## mccc1 Methylcrotonoyl-Coenzyme A carboxylase 1 (Alpha), Xenopus tropicalis

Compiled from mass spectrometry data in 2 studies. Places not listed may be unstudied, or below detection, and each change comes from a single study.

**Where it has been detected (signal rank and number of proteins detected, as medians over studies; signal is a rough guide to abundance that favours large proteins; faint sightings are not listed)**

  embryo: rank 980 of 1900 (1 study)
  toe tip with claw: rank 1300 of 2100 (1 study)
  toe tip: rank 1600 of 2300 (1 study)